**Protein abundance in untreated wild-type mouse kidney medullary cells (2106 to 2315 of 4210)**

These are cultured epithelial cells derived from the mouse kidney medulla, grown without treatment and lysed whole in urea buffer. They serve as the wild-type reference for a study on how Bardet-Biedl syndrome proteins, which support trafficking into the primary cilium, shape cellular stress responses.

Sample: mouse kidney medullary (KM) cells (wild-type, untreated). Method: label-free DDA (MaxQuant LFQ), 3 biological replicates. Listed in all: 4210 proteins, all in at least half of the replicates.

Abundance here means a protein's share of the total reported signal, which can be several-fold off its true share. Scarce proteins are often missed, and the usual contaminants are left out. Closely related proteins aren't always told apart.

| rank | gene name | accession | description | share (ppm) | found in |
| --- | --- | --- | --- | --- | --- |
| 2106 | Nes | Q6P5H2 | Nestin | 43 | 3/3 |
| 2107 | Pop1 | Q9D4G5 | Processing of precursor 1, ribonuclease P/MRP family, (S. cerevisiae) | 43 | 3/3 |
| 2108 | Mrpl9 | Q99N94 | Large ribosomal subunit protein bL9m | 43 | 3/3 |
| 2109 | Frg1 | P97376 | Protein FRG1 | 43 | 3/3 |
| 2110 | Ddx24 | Q9ESV0 | ATP-dependent RNA helicase DDX24 | 43 | 3/3 |
| 2111 | Mrps35 | Q8BJZ4 | Small ribosomal subunit protein mS35 | 43 | 3/3 |
| 2112 | Armc1 | Q9D7A8 | Armadillo repeat-containing protein 1 | 43 | 3/3 |
| 2113 | Ears2 | Q9CXJ1 | Nondiscriminating glutamyl-tRNA synthetase EARS2, mitochondrial | 43 | 3/3 |
| 2114 | Pwp1 | Q99LL5 | Periodic tryptophan protein 1 homolog | 43 | 3/3 |
| 2115 | Capn1 | O35350 | Calpain-1 catalytic subunit | 43 | 3/3 |
| 2116 | Rab35 | Q6PHN9 | Ras-related protein Rab-35 | 43 | 3/3 |
| 2117 | Fam98a | Q3TJZ6 | Protein FAM98A | 43 | 3/3 |
| 2118 | Acp1 | Q9D358 | Low molecular weight phosphotyrosine protein phosphatase | 42 | 3/3 |
| 2119 | Pbdc1 | Q9D0B6 | Protein PBDC1 | 42 | 3/3 |
| 2120 | Triap1 | Q9D8Z2 | TP53-regulated inhibitor of apoptosis 1 | 42 | 3/3 |
| 2121 | Unc45a | Q99KD5 | Protein unc-45 homolog A | 42 | 3/3 |
| 2122 | Ssu72 | Q9CY97 | RNA polymerase II subunit A C-terminal domain phosphatase SSU72 | 42 | 3/3 |
| 2123 | Macrod1 | Q922B1 | ADP-ribose glycohydrolase MACROD1 | 42 | 3/3 |
| 2124 | Cfl2 | P45591 | Cofilin-2 | 42 | 3/3 |
| 2125 | Adpgk | Q8VDL4 | ADP-dependent glucokinase | 42 | 3/3 |
| 2126 | Zc3h11a | Q6NZF1 | Zinc finger CCCH domain-containing protein 11A | 42 | 3/3 |
| 2127 | Tfip11 | Q9ERA6 | Tuftelin-interacting protein 11 | 42 | 3/3 |
| 2128 | Dsg2 | O55111 | Desmoglein-2 | 42 | 3/3 |
| 2129 | Cbr4 | Q91VT4 | 3-oxoacyl-[acyl-carrier-protein] reductase | 42 | 3/3 |
| 2130 | Cisd1 | Q91WS0 | CDGSH iron-sulfur domain-containing protein 1 | 42 | 3/3 |
| 2131 | Lbr | Q3U9G9 | Delta(14)-sterol reductase LBR | 42 | 3/3 |
| 2132 | Arih1 | Q9Z1K5 | E3 ubiquitin-protein ligase ARIH1 | 42 | 3/3 |
| 2133 | Epm2aip1 | Q8VEH5 | EPM2A-interacting protein 1 | 42 | 3/3 |
| 2134 | Dtymk | P97930 | Thymidylate kinase | 42 | 3/3 |
| 2135 | Oxnad1 | Q8VE38 | Oxidoreductase NAD-binding domain-containing protein 1 | 42 | 3/3 |
| 2136 | Mycbp | Q9EQS3 | c-Myc-binding protein | 42 | 3/3 |
| 2137 | Trim25 | Q61510 | E3 ubiquitin/ISG15 ligase TRIM25 | 42 | 3/3 |
| 2138 | Cdc16 | Q8R349 | Cell division cycle protein 16 homolog | 42 | 3/3 |
| 2139 | Spp1 | P10923 | Osteopontin | 41 | 3/3 |
| 2140 | Champ1 | Q8K327 | Chromosome alignment-maintaining phosphoprotein 1 | 41 | 3/3 |
| 2141 | Bola2 | Q8BGS2 | BolA-like protein 2 | 41 | 3/3 |
| 2142 | Patj | Q63ZW7 | InaD-like protein | 41 | 3/3 |
| 2143 | Gfus | P23591 | GDP-L-fucose synthase | 41 | 3/3 |
| 2144 | Pds5b | Q4VA53 | Sister chromatid cohesion protein PDS5 homolog B | 41 | 3/3 |
| 2145 | Thoc3 | Q8VE80 | THO complex subunit 3 | 41 | 3/3 |
| 2146 | Cryzl1 | Q921W4 | Quinone oxidoreductase-like protein 1 | 41 | 3/3 |
| 2147 | Ppp6c | Q9CQR6 | Serine/threonine-protein phosphatase 6 catalytic subunit | 41 | 3/3 |
| 2148 | Mrpl49 | Q9CQ40 | Large ribosomal subunit protein mL49 | 41 | 3/3 |
| 2149 | Shroom2 | A2ALU4 | Protein Shroom2 | 41 | 3/3 |
| 2150 | Ppp2ca | P63330 | Serine/threonine-protein phosphatase 2A catalytic subunit alpha isoform | 41 | 3/3 |
| 2151 | Hmox2 | O70252 | Heme oxygenase 2 | 41 | 3/3 |
| 2152 | Oxsr1 | Q6P9R2 | Serine/threonine-protein kinase OSR1 | 41 | 3/3 |
| 2153 | Cmc1 | Q9CPZ8 | COX assembly mitochondrial protein homolog | 41 | 3/3 |
| 2154 | Rfc1 | P35601 | Replication factor C subunit 1 | 41 | 3/3 |
| 2155 | Emd | O08579 | Emerin | 41 | 3/3 |
| 2156 | Sec61b | Q9CQS8 | Protein transport protein Sec61 subunit beta | 41 | 2/3 |
| 2157 | Zmynd8 | A2A483 | Zinc finger, MYND-type containing 8 | 41 | 3/3 |
| 2158 | Nol10 | Q5RJG1 | Nucleolar protein 10 | 41 | 3/3 |
| 2159 | Comt | O88587 | Catechol O-methyltransferase | 41 | 3/3 |
| 2160 | Stk24 | Q99KH8 | Serine/threonine-protein kinase 24 | 41 | 3/3 |
| 2161 | Snx6 | Q6P8X1 | Sorting nexin-6 | 41 | 3/3 |
| 2162 | L1cam | P11627 | Neural cell adhesion molecule L1 | 41 | 3/3 |
| 2163 | Swi5 | A0A0A0MQ99 | DNA repair protein SWI5 homolog | 40 | 3/3 |
| 2164 | Eif2b2 | Q99LD9 | Translation initiation factor eIF2B subunit beta | 40 | 3/3 |
| 2165 | Map1b | P14873 | Microtubule-associated protein 1B | 40 | 3/3 |
| 2166 | Cwc27 | Q3TKY6 | Spliceosome-associated protein CWC27 homolog | 40 | 3/3 |
| 2167 | Eif2b4 | Q61749 | Translation initiation factor eIF2B subunit delta | 40 | 3/3 |
| 2168 | Ccdc86 | Q9JJ89 | Coiled-coil domain-containing protein 86 | 40 | 3/3 |
| 2169 | Arhgef7 | Q9ES28 | Rho guanine nucleotide exchange factor 7 | 40 | 3/3 |
| 2170 | Cox7a2l | Q61387 | Cytochrome c oxidase subunit 7A2-like, mitochondrial | 40 | 3/3 |
| 2171 | Kpna6 | O35345 | Importin subunit alpha-7 | 40 | 3/3 |
| 2172 | Cldn6 | Q9Z262 | Claudin-6 | 40 | 2/3 |
| 2173 | Ciapin1 | Q8WTY4 | Anamorsin | 40 | 3/3 |
| 2174 | Nsmce4a | G3XA30 | Non-structural maintenance of chromosomes element 4 | 40 | 3/3 |
| 2175 | Dhx36 | Q8VHK9 | ATP-dependent DNA/RNA helicase DHX36 | 40 | 3/3 |
| 2176 | Itch | Q8C863 | E3 ubiquitin-protein ligase Itchy | 40 | 3/3 |
| 2177 | Slc12a2 | P55012 | Solute carrier family 12 member 2 | 40 | 3/3 |
| 2178 | Bckdha | P50136 | 2-oxoisovalerate dehydrogenase subunit alpha, mitochondrial | 40 | 3/3 |
| 2179 | Fosl1 | P48755 | Fos-related antigen 1 | 40 | 3/3 |
| 2180 | Dock7 | Q8R1A4 | Dedicator of cytokinesis protein 7 | 40 | 3/3 |
| 2181 | Srsf4 | Q8VE97 | Serine/arginine-rich splicing factor 4 | 40 | 3/3 |
| 2182 | Rps19bp1 | Q8C6B9 | Active regulator of SIRT1 | 40 | 3/3 |
| 2183 | Cdc42ep1 | Q91W92 | Cdc42 effector protein 1 | 40 | 3/3 |
| 2184 | Ppp1r10 | Q80W00 | Serine/threonine-protein phosphatase 1 regulatory subunit 10 | 40 | 3/3 |
| 2185 | Pdcd11 | Q6NS46 | Protein RRP5 homolog | 40 | 3/3 |
| 2186 | Smc6 | Q924W5 | Structural maintenance of chromosomes protein 6 | 40 | 3/3 |
| 2187 | Rbx1 | P62878 | E3 ubiquitin-protein ligase RBX1 | 39 | 3/3 |
| 2188 | Naxd | Q9CZ42 | ATP-dependent (S)-NAD(P)H-hydrate dehydratase | 39 | 3/3 |
| 2189 | Mbd3 | Q9Z2D8 | Methyl-CpG-binding domain protein 3 | 39 | 3/3 |
| 2190 | Cbfb | Q08024 | Core-binding factor subunit beta | 39 | 3/3 |
| 2191 | Vps16 | Q920Q4 | Vacuolar protein sorting-associated protein 16 homolog | 39 | 3/3 |
| 2192 | Senp3 | Q9EP97 | Sentrin-specific protease 3 | 39 | 3/3 |
| 2193 | Cul4a | Q3TCH7 | Cullin-4A | 39 | 3/3 |
| 2194 | Misp3 | A0A087WQ89 | MISP family member 3 | 39 | 3/3 |
| 2195 | Eif2b5 | Q8CHW4 | Translation initiation factor eIF2B subunit epsilon | 39 | 3/3 |
| 2196 | Nosip | Q9D6T0 | Nitric oxide synthase-interacting protein | 39 | 3/3 |
| 2197 | Vta1 | Q9CR26 | Vacuolar protein sorting-associated protein VTA1 homolog | 39 | 3/3 |
| 2198 | Trir | Q9D735 | Telomerase RNA component interacting RNase | 39 | 3/3 |
| 2199 | Txn2 | P97493 | Thioredoxin, mitochondrial | 39 | 3/3 |
| 2200 | Nol7 | Q9D7Z3 | U3 small nucleolar RNA-associated protein NOL7 | 39 | 3/3 |
| 2201 | Spcs3 | Q6ZWQ7 | Signal peptidase complex subunit 3 | 39 | 3/3 |
| 2202 | Klhl9 | Q6ZPT1 | Kelch-like protein 9 | 39 | 3/3 |
| 2203 | Lims1 | Q99JW4 | LIM and senescent cell antigen-like-containing domain protein 1 | 39 | 3/3 |
| 2204 | Maff | O54791 | Transcription factor MafF | 39 | 3/3 |
| 2205 | Lman2 | Q9DBH5 | Vesicular integral-membrane protein VIP36 | 39 | 3/3 |
| 2206 | Prmt5 | Q8CIG8 | Protein arginine N-methyltransferase 5 | 39 | 3/3 |
| 2207 | Ints1 | Q6P4S8 | Integrator complex subunit 1 | 39 | 3/3 |
| 2208 | Blmh | Q8R016 | Bleomycin hydrolase | 39 | 3/3 |
| 2209 | Gadd45gip1 | Q9CR59 | Large ribosomal subunit protein mL64 | 39 | 3/3 |
| 2210 | Dctn3 | Q9Z0Y1 | Dynactin subunit 3 | 39 | 3/3 |
| 2211 | Lamtor2 | Q9JHS3 | Ragulator complex protein LAMTOR2 | 39 | 3/3 |
| 2212 | Xrcc1 | Q60596 | DNA repair protein XRCC1 | 39 | 3/3 |
| 2213 | Stat3 | P42227 | Signal transducer and activator of transcription 3 | 39 | 3/3 |
| 2214 | Tmed5 | Q9CXE7 | Transmembrane emp24 domain-containing protein 5 | 38 | 2/3 |
| 2215 | Fam50a | Q9WV03 | Protein FAM50A | 38 | 3/3 |
| 2216 | Hectd1 | Q69ZR2 | E3 ubiquitin-protein ligase HECTD1 | 38 | 3/3 |
| 2217 | Tars2 | Q3UQ84 | Threonine--tRNA ligase, mitochondrial | 38 | 3/3 |
| 2218 | Pam16 | Q9CQV1 | Mitochondrial import inner membrane translocase subunit TIM16 | 38 | 3/3 |
| 2219 | Ap3d1 | O54774 | AP-3 complex subunit delta-1 | 38 | 3/3 |
| 2220 | Jakmip1 | D3Z4U5 | Janus kinase and microtubule interacting protein 1 | 38 | 3/3 |
| 2221 | Tsc22d1 | P62500 | TSC22 domain family protein 1 | 38 | 3/3 |
| 2222 | Pkp3 | Q9QY23 | Plakophilin-3 | 38 | 3/3 |
| 2223 | Dnajc2 | P54103 | DnaJ homolog subfamily C member 2 | 38 | 3/3 |
| 2224 | Cdc23 | Q8BGZ4 | Cell division cycle protein 23 homolog | 38 | 3/3 |
| 2225 | Sars2 | Q9JJL8 | Serine--tRNA ligase, mitochondrial | 38 | 3/3 |
| 2226 | Lsm14b | Q8CGC4 | Protein LSM14 homolog B | 38 | 3/3 |
| 2227 | Ramac | Q9CQY2 | RNA guanine-N7 methyltransferase activating subunit | 38 | 3/3 |
| 2228 | Yes1 | Q04736 | Tyrosine-protein kinase Yes | 38 | 3/3 |
| 2229 | Vps45 | P97390 | Vacuolar protein sorting-associated protein 45 | 38 | 3/3 |
| 2230 | Mrps2 | Q924T2 | Small ribosomal subunit protein uS2m | 38 | 3/3 |
| 2231 | Racgap1 | Q9WVM1 | Rac GTPase-activating protein 1 | 38 | 3/3 |
| 2232 | Nelfb | Q8C4Y3 | Negative elongation factor B | 38 | 3/3 |
| 2233 | Ppp2r1b | Q7TNP2 | Serine/threonine-protein phosphatase 2A 65 kDa regulatory subunit A beta isoform | 38 | 3/3 |
| 2234 | Rab21 | P35282 | Ras-related protein Rab-21 | 38 | 3/3 |
| 2235 | Mapk14 | P47811 | Mitogen-activated protein kinase 14 | 38 | 3/3 |
| 2236 | Hook3 | Q8BUK6 | Protein Hook homolog 3 | 37 | 3/3 |
| 2237 | Klc3 | Q91W40 | Kinesin light chain 3 | 37 | 3/3 |
| 2238 | Ppp5c | Q60676 | Serine/threonine-protein phosphatase 5 | 37 | 3/3 |
| 2239 | Prpf3 | Q922U1 | U4/U6 small nuclear ribonucleoprotein Prp3 | 37 | 3/3 |
| 2240 | Luzp1 | Q8R4U7 | Leucine zipper protein 1 | 37 | 3/3 |
| 2241 | Epb41l5 | Q8BGS1 | Band 4.1-like protein 5 | 37 | 3/3 |
| 2242 | Rnaset2 | Q9CQ01 | Ribonuclease T2 | 37 | 3/3 |
| 2243 | Tax1bp3 | Q9DBG9 | Tax1-binding protein 3 | 37 | 3/3 |
| 2244 | Gapvd1 | Q6PAR5 | GTPase-activating protein and VPS9 domain-containing protein 1 | 37 | 3/3 |
| 2245 | Cmss1 | Q9CZT6 | Protein CMSS1 | 37 | 3/3 |
| 2246 | Nudt9 | Q8BVU5 | ADP-ribose pyrophosphatase, mitochondrial | 37 | 3/3 |
| 2247 | Elac2 | Q80Y81 | Zinc phosphodiesterase ELAC protein 2 | 37 | 3/3 |
| 2248 | Ap1m1 | P35585 | AP-1 complex subunit mu-1 | 37 | 3/3 |
| 2249 | Rtn3 | Q9ES97 | Reticulon-3 | 37 | 2/3 |
| 2250 | Larp4b | Q6A0A2 | La-related protein 4B | 37 | 3/3 |
| 2251 | Polr2i | P60898 | DNA-directed RNA polymerase II subunit RPB9 | 37 | 3/3 |
| 2252 | Vamp3 | P63024 | Vesicle-associated membrane protein 3 | 37 | 3/3 |
| 2253 | Plaur | P35456 | Urokinase plasminogen activator surface receptor | 37 | 3/3 |
| 2254 | Tns3 | Q5SSZ5 | Tensin-3 | 37 | 3/3 |
| 2255 | Myadm | O35682 | Myeloid-associated differentiation marker | 37 | 3/3 |
| 2256 | Nipbl | Q6KCD5 | Nipped-B-like protein | 37 | 3/3 |
| 2257 | Gbf1 | Q6DFZ1 | Golgi-specific brefeldin A-resistance guanine nucleotide exchange factor 1 | 37 | 3/3 |
| 2258 | Wdr55 | Q9CX97 | WD repeat-containing protein 55 | 37 | 3/3 |
| 2259 | Wdr4 | Q9EP82 | tRNA (guanine-N(7)-)-methyltransferase non-catalytic subunit WDR4 | 37 | 3/3 |
| 2260 | Znf622 | Q91VY9 | Cytoplasmic 60S subunit biogenesis factor ZNF622 | 37 | 3/3 |
| 2261 | Wdr26 | Q8C6G8 | WD repeat-containing protein 26 | 37 | 3/3 |
| 2262 | Gipc1 | Q9Z0G0 | PDZ domain-containing protein GIPC1 | 37 | 3/3 |
| 2263 | Pacsin3 | Q99JB8 | Protein kinase C and casein kinase II substrate protein 3 | 37 | 3/3 |
| 2264 | Brcc3 | P46737 | Lys-63-specific deubiquitinase BRCC36 | 37 | 3/3 |
| 2265 | Llph | Q9D945 | Protein LLP homolog | 36 | 3/3 |
| 2266 | Mrpl47 | Q8K2Y7 | Large ribosomal subunit protein uL29m | 36 | 3/3 |
| 2267 | Fblim1 | Q71FD7 | Filamin-binding LIM protein 1 | 36 | 3/3 |
| 2268 | Ints7 | Q7TQK1 | Integrator complex subunit 7 | 36 | 3/3 |
| 2269 | Stt3a | P46978 | Dolichyl-diphosphooligosaccharide--protein glycosyltransferase subunit STT3A | 36 | 3/3 |
| 2270 | Clasp1 | A0A087WS18 | CLIP-associating protein 1 | 36 | 3/3 |
| 2271 | Rsu1 | Q01730 | Ras suppressor protein 1 | 36 | 3/3 |
| 2272 | Dusp3 | Q9D7X3 | Dual specificity protein phosphatase 3 | 36 | 3/3 |
| 2273 | Vps28 | Q9D1C8 | Vacuolar protein sorting-associated protein 28 homolog | 36 | 3/3 |
| 2274 | Ank3 | G5E8K5 | Ankyrin-3 | 36 | 3/3 |
| 2275 | Hccs | P53702 | Holocytochrome c-type synthase | 36 | 3/3 |
| 2276 | Nelfe | P19426 | Negative elongation factor E | 36 | 3/3 |
| 2277 | Ccdc124 | Q9D8X2 | Coiled-coil domain-containing protein 124 | 36 | 3/3 |
| 2278 | Actr1b | Q8R5C5 | Beta-centractin | 36 | 3/3 |
| 2279 | Golph3 | Q9CRA5 | Golgi phosphoprotein 3 | 36 | 3/3 |
| 2280 | Mrpl4 | Q9DCU6 | Large ribosomal subunit protein uL4m | 36 | 3/3 |
| 2281 | Nudcd2 | Q9CQ48 | NudC domain-containing protein 2 | 36 | 3/3 |
| 2282 | Rcl1 | Q9JJT0 | RNA 3'-terminal phosphate cyclase-like protein | 36 | 3/3 |
| 2283 | Ptpn1 | P35821 | Tyrosine-protein phosphatase non-receptor type 1 | 36 | 3/3 |
| 2284 | Ndufa7 | Q9Z1P6 | NADH dehydrogenase [ubiquinone] 1 alpha subcomplex subunit 7 | 36 | 3/3 |
| 2285 | Mrpl17 | Q9D8P4 | Large ribosomal subunit protein bL17m | 36 | 3/3 |
| 2286 | Nacc1 | Q7TSZ8 | Nucleus accumbens-associated protein 1 | 36 | 3/3 |
| 2287 | Agfg1 | Q8K2K6 | Arf-GAP domain and FG repeat-containing protein 1 | 36 | 3/3 |
| 2288 | Chmp1a | Q921W0 | Charged multivesicular body protein 1a | 36 | 2/3 |
| 2289 | Gmfb | Q9CQI3 | Glia maturation factor beta | 36 | 3/3 |
| 2290 | Nmd3 | Q99L48 | 60S ribosomal export protein NMD3 | 36 | 3/3 |
| 2291 | Gsk3b | Q9WV60 | Glycogen synthase kinase-3 beta | 36 | 3/3 |
| 2292 | Tma7 | Q8K003 | Translation machinery-associated protein 7 | 36 | 3/3 |
| 2293 | Ap2s1 | P62743 | AP-2 complex subunit sigma | 36 | 3/3 |
| 2294 | Arid2 | E9Q7E2 | AT-rich interactive domain-containing protein 2 | 36 | 3/3 |
| 2295 | Csnk1a1 | Q8BK63 | Casein kinase I isoform alpha | 35 | 3/3 |
| 2296 | Mrpl50 | Q8VDT9 | Large ribosomal subunit protein mL50 | 35 | 3/3 |
| 2297 | Hsd17b8 | P50171 | (3R)-3-hydroxyacyl-CoA dehydrogenase | 35 | 3/3 |
| 2298 | Nbn | Q9R207 | Nibrin | 35 | 3/3 |
| 2299 | Cdk2ap1 | O35207 | Cyclin-dependent kinase 2-associated protein 1 | 35 | 3/3 |
| 2300 | Dynlt1 | P51807 | Dynein light chain Tctex-type 1 | 35 | 3/3 |
| 2301 | Cpsf4 | Q8BQZ5 | Cleavage and polyadenylation specificity factor subunit 4 | 35 | 3/3 |
| 2302 | Exosc10 | P56960 | Exosome complex component 10 | 35 | 3/3 |
| 2303 | Pfdn4 | E9Q6U4 | Prefoldin subunit 4 | 35 | 3/3 |
| 2304 | Ufm1 | P61961 | Ubiquitin-fold modifier 1 | 35 | 3/3 |
| 2305 | Snx18 | Q91ZR2 | Sorting nexin-18 | 35 | 3/3 |
| 2306 | Pde12 | Q3TIU4 | 2',5'-phosphodiesterase 12 | 35 | 3/3 |
| 2307 | Podxl | Q9R0M4 | Podocalyxin | 35 | 3/3 |
| 2308 | Ddx10 | Q80Y44 | Probable ATP-dependent RNA helicase DDX10 | 35 | 3/3 |
| 2309 | Tamm41 | Q3TUH1 | Phosphatidate cytidylyltransferase, mitochondrial | 34 | 3/3 |
| 2310 | Samd9l | Q69Z37 | Sterile alpha motif domain-containing protein 9-like | 34 | 3/3 |
| 2311 | Lrrc40 | Q9CRC8 | Leucine-rich repeat-containing protein 40 | 34 | 3/3 |
| 2312 | Bckdhb | Q6P3A8 | 2-oxoisovalerate dehydrogenase subunit beta, mitochondrial | 34 | 3/3 |
| 2313 | Spr | Q64105 | Sepiapterin reductase | 34 | 3/3 |
| 2314 | Fam32a | Q9CR80 | Protein FAM32A | 34 | 3/3 |
| 2315 | Yme1l1 | O88967 | ATP-dependent zinc metalloprotease YME1L1 | 34 | 3/3 |